## Nipsnap1 (Protein NipSnap homolog 1) in Mus musculus [O55125] (entries 1 to 182 of 365)

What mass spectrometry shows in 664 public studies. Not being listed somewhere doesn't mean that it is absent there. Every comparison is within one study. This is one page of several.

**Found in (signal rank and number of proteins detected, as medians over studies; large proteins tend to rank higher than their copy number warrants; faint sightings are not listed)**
• MIN6 cells | no. 160 of 8300 (1 study)
• primary neurons | no. 350 of 9200 (1 study)
• liver | no. 280 of 4400 (98 studies, middle half 200 to 430)
• primary hepatocytes | no. 340 of 4900 (2 studies, 150 to 520)
• Purkinje cells | no. 270 of 2600 (1 study)
• hippocampal graft (Homo sapiens with Mus musculus) | no. 470 of 7600 (1 study)
• type II pneumocytes | no. 220 of 1600 (1 study)
• brainstem | no. 380 of 5000 (2 studies, 360 to 400)
• cultured hippocampal neurons | no. 360 of 4400 (1 study)
• dorsal root ganglion | no. 500 of 7900 (3 studies, 150 to 2800)
• forebrain excitatory neurons | no. 380 of 4700 (1 study)
• dentate gyrus | no. 360 of 3800 (2 studies, 310 to 410)
• kidney cortex | no. 250 of 1700 (1 study)
• kidney | no. 420 of 4600 (29 studies, middle half 300 to 680)
• intestinal epithelial cells | no. 560 of 7300 (1 study)
• striatum | no. 460 of 4700 (11 studies, middle half 360 to 590)
• reprogrammed hepatocytes | no. 420 of 3800 (1 study)
• medial prefrontal cortex | no. 340 of 2400 (1 study)
• hippocampus | no. 450 of 4000 (50 studies, middle half 340 to 650)
• brain | no. 510 of 4400 (47 studies, middle half 350 to 820)
• hippocampal CA pyramidal cell layer | no. 470 of 3800 (1 study)
• frontal cortex | no. 500 of 4200 (3 studies, 450 to 580)
• hepatocytes | no. 470 of 3600 (6 studies, 110 to 1100)
• hippocampal neurons | no. 680 of 7300 (2 studies, 510 to 860)
• corpus callosum | no. 580 of 5100 (2 studies, 370 to 790)
• olfactory bulb | no. 490 of 3600 (3 studies, 260 to 510)
• mIMCD-3 cells | no. 610 of 5100 (2 studies, 380 to 840)
• prefrontal cortex | no. 650 of 5600 (4 studies, 560 to 990)
• motor cortex | no. 390 of 2100 (1 study)
• hypothalamus | no. 550 of 3900 (9 studies, middle half 530 to 620)
• pancreatic islets | no. 680 of 5700 (6 studies, 480 to 1300)
• cortex | no. 450 of 2500 (5 studies, 140 to 1600)
• thalamus | no. 660 of 5200 (2 studies, 480 to 830)
• glomerulus | no. 600 of 4200 (5 studies, 360 to 1000)
• germinal vesicle oocytes | no. 570 of 3800 (2 studies, 500 to 640)
• morula | no. 540 of 3300 (3 studies, 310 to 870)
• spinal cord | no. 550 of 3300 (6 studies, 290 to 1400)
• Neuro-2a cells | no. 690 of 5200 (4 studies, 410 to 1100)
• gastruloids | no. 680 of 5000 (1 study)
• midbrain | no. 690 of 5100 (1 study)
• cerebral cortex | no. 670 of 4400 (16 studies, middle half 450 to 970)
• cerebellum | no. 590 of 3400 (13 studies, middle half 400 to 780)
• neuroblastoma tumor | no. 930 of 8200 (2 studies, 720 to 1100)
• embryonic cerebral cortex | no. 830 of 6200 (2 studies, 480 to 1200)
• nucleus accumbens | no. 440 of 1700 (4 studies, 320 to 800)
• cortical cultures (Mus musculus with Human alphaherpesvirus 1) | no. 690 of 4100 (1 study)
• pluripotent stem cells | no. 920 of 7000 (1 study)
• cortical neurons | no. 780 of 4900 (9 studies, middle half 540 to 840)
• medial forebrain bundle | no. 450 of 1500 (1 study)
• oocytes | no. 620 of 2800 (6 studies, 460 to 1100)
• CGR8 cells | no. 940 of 6000 (1 study)
• Hepa 1-6 cells | no. 950 of 6100 (2 studies, 930 to 960)
• 2-cell embryo | no. 520 of 1800 (2 studies, 470 to 580)
• proximal colon | no. 940 of 5900 (1 study)
• cortico-hippocampal neurons | no. 760 of 3800 (1 study)
• caudate putamen | no. 470 of 1500 (1 study)
• small intestine epithelium | no. 820 of 4200 (2 studies, 760 to 870)
• AML12 cells | no. 800 of 4100 (3 studies, 710 to 1000)
• forebrain | no. 870 of 4700 (2 studies, 520 to 1200)
• retinal progenitor cells | no. 880 of 4700 (1 study)
• ventral mesencephalon | no. 500 of 1500 (1 study)
• distal colon | no. 1000 of 6000 (1 study)
• MII oocytes | no. 790 of 3800 (4 studies, 420 to 1000)
• LM3 cells | no. 980 of 5800 (1 study)
• dentate gyrus granule cell layer | no. 800 of 3700 (1 study)
• kidney tubules | no. 1000 of 6100 (2 studies, 830 to 1200)
• sciatic nerve | no. 1100 of 6700 (4 studies, 1000 to 1100)
• late 2-cell embryo | no. 980 of 5200 (2 studies, 810 to 1200)
• 1-cell embryo | no. 630 of 2000 (2 studies, 590 to 670)
• cortical cultures | no. 920 of 4200 (1 study)
• MEF cells | no. 1000 of 5100 (1 study)
• KP-1 cells | no. 860 of 3600 (1 study)
• astrocytes | no. 1200 of 6800 (2 studies, 680 to 1700)
• blastocyst | no. 950 of 4200 (5 studies, 640 to 1100)
• late 1-cell embryo | no. 1100 of 5200 (2 studies, 880 to 1200)
• 4-cell embryo | no. 670 of 2000 (3 studies, 420 to 850)
• 8-cell embryo | no. 650 of 1900 (4 studies, 430 to 740)
• subcutaneous adipose tissue | no. 1400 of 8700 (1 study)
• neural retina | no. 1200 of 6200 (2 studies, 1100 to 1400)
• kidney medullary cells | no. 1000 of 4200 (1 study)
• metaphase II oocytes | no. 650 of 1600 (1 study)
• spinal cord stem cell cultures | no. 1100 of 4900 (1 study)
• J774A.1 cells | no. 1200 of 5900 (1 study)
• spleen T cells | no. 940 of 3300 (1 study)
• oocytes and preimplantation embryos | no. 840 of 2600 (1 study)
• ventral tegmental area | no. 950 of 3200 (1 study)
• marginal zone B cells | no. 1200 of 4900 (1 study)
• splenic marginal zone B cells | no. 1200 of 4900 (1 study)
• retina | no. 1100 of 4400 (13 studies, middle half 1000 to 1200)
• brain endothelial cells | no. 1100 of 4300 (5 studies, 860 to 1300)
• embryonic stem cells | no. 1200 of 5000 (25 studies, middle half 1000 to 1500)
• circle of Willis | no. 1100 of 4000 (1 study)
• embryo | no. 1300 of 5400 (2 studies, 800 to 1700)
• cecum | no. 1100 of 4200 (1 study)
• colon epithelial cells | no. 1300 of 5800 (4 studies, 610 to 2000)
• visceral adipose tissue | no. 1700 of 8700 (1 study)
• EpH4 cells | no. 760 of 1800 (1 study)
• large intestine | no. 1500 of 7300 (1 study)
• cancer-associated fibroblasts | no. 1400 of 5500 (1 study)
• CD4+ T cells | no. 1400 of 6100 (9 studies, middle half 1400 to 1500)
• jejunum | no. 1400 of 5400 (3 studies, 1200 to 1400)
• Y1 cells | no. 1100 of 3400 (1 study)
• cardiac outflow tract | no. 1500 of 6200 (1 study)
• liver-recruited macrophages | no. 1300 of 4600 (1 study)
• T cells | no. 1500 of 6100 (3 studies, 1200 to 2700)
• BMA3.1A7 cells | no. 1400 of 5500 (1 study)
• quadriceps muscle | no. 1200 of 4000 (1 study)
• hematopoietic progenitor cells | no. 1600 of 6600 (1 study)
• NSC-34 cells | no. 1600 of 6300 (1 study)
• small cell lung cancer cells | no. 1500 of 5700 (1 study)
• small intestine | no. 1700 of 6900 (1 study)
• kidney (Mus musculus with Mouse kidney parvovirus) | no. 930 of 2100 (1 study)
• thoracic aorta | no. 1800 of 7900 (1 study)
• intestine | no. 1800 of 7600 (3 studies, 1100 to 2400)
• ileum | no. 1600 of 6100 (1 study)
• colon epithelium (Mus musculus with Citrobacter rodentium) | no. 1700 of 6300 (1 study)
• colon crypt stem cells | no. 840 of 1600 (1 study)
• colon enterocytes | no. 820 of 1500 (1 study)
• colon absorptive progenitor cells | no. 860 of 1600 (1 study)
• stomach | no. 1900 of 7700 (3 studies, 1800 to 2900)
• mixed forebrain culture | no. 1200 of 3300 (1 study)
• intestinal crypts | no. 1300 of 3800 (2 studies, 910 to 1700)
• suprachiasmatic nucleus | no. 850 of 1500 (1 study)
• thymus | no. 2000 of 7800 (3 studies, 890 to 2200)
• intestinal organoids | no. 1500 of 4600 (3 studies, 500 to 1500)
• ovary | no. 1900 of 6900 (2 studies, 1700 to 2100)
• colon | no. 1400 of 3900 (9 studies, middle half 940 to 1600)
• aorta | no. 1600 of 4600 (2 studies, 1300 to 1800)
• lung tumor | no. 1600 of 5000 (2 studies, 1400 to 1800)
• brown adipose tissue | no. 1800 of 6000 (4 studies, 580 to 2500)
• neocortex | no. 1700 of 5100 (1 study)
• bEnd.3 cells | no. 1700 of 5300 (2 studies, 1700 to 1800)
• CD8+ T cells | no. 1900 of 6600 (13 studies, middle half 1400 to 2100)
• RAW264.7 cells | no. 1700 of 5100 (4 studies, 1600 to 2700)
• KPK cells | no. 1500 of 3700 (1 study)
• γδT17 cells | no. 1900 of 6100 (1 study)
• hepatoma cells | no. 2300 of 8600 (1 study)
• Hoxb8 progenitor cells | no. 1700 of 4800 (1 study)
• Paneth cells | no. 1700 of 4600 (1 study)
• cortical neurons (Mus musculus with West Nile virus) | no. 1700 of 4800 (1 study)
• embryo head | no. 2200 of 7400 (1 study)
• glomerular endothelial cells | no. 1600 of 4000 (1 study)
• naive CD8+ T cells | no. 1700 of 4700 (2 studies, 1700 to 1800)
• superior mesenteric artery | no. 1300 of 2400 (1 study)
• pancreatic epithelial cells | no. 1900 of 5400 (1 study)
• naive CD4+ T cells | no. 1600 of 3800 (3 studies, 1100 to 1800)
• neural stem cells | no. 1600 of 4000 (3 studies, 1400 to 1700)
• adipose tissue | no. 2100 of 6500 (1 study)
• lung fibroblasts | no. 2200 of 7100 (1 study)
• full-grown oocytes | no. 1500 of 3200 (2 studies, 720 to 2300)
• head | no. 2000 of 5800 (1 study)
• skin | no. 2000 of 5400 (2 studies, 1600 to 2300)
• B16 cells | no. 2000 of 5600 (1 study)
• mini-oocytes | no. 2200 of 6000 (1 study)
• blood progenitor cells | no. 2500 of 8300 (1 study)
• subcutaneous white adipose tissue | no. 2300 of 6900 (2 studies, 1500 to 3100)
• Paneth cells (Mus musculus with Salmonella enterica) | no. 1900 of 4600 (1 study)
• granulosa cells | no. 1600 of 3200 (1 study)
• Hoxb8-derived macrophages | no. 2100 of 5100 (2 studies, 1300 to 2800)
• pancreas | no. 2500 of 7400 (2 studies, 2300 to 2700)
• BV-2 cells | no. 2300 of 6200 (3 studies, 220 to 2800)
• Th17 cells | no. 2000 of 4600 (2 studies, 1700 to 2300)
• microglia | no. 2300 of 6100 (8 studies, middle half 1500 to 3100)
• activated B cells | no. 2600 of 7800 (2 studies, 1500 to 3700)
• IMG microglial cells | no. 2600 of 7700 (2 studies, 2200 to 3000)
• primary myoblasts | no. 2100 of 5000 (2 studies, 2000 to 2200)
• GT1-7 cells | no. 1800 of 3700 (1 study)
• iKras PDAC cells | no. 2200 of 5100 (1 study)
• mesangial cells | no. 1800 of 3500 (1 study)
• spleen B cells | no. 2400 of 5900 (2 studies, 2200 to 2500)
• lung | no. 2400 of 6300 (15 studies, middle half 1700 to 2700)
• immortalized bone marrow-derived macrophages | no. 2300 of 5700 (2 studies, 2000 to 2600)
• B cells | no. 2400 of 6000 (3 studies, 1500 to 4400)
• spleen | no. 2700 of 7500 (7 studies, 1300 to 4000)
• fetal liver HSPCs | no. 1900 of 3800 (1 study)
• lymph node T cells | no. 2700 of 7000 (1 study)
• C2C12 cells | no. 2700 of 7200 (1 study)
• epididymal white adipose tissue | no. 2400 of 5500 (4 studies, 2200 to 3200)
• calvarial osteoblasts | no. 2300 of 4800 (1 study)
• natural killer cells | no. 2200 of 4600 (2 studies, 1900 to 2600)
• spinal cord macrophages | no. 3000 of 8400 (1 study)
• pancreatic cancer cells | no. 2800 of 7100 (1 study)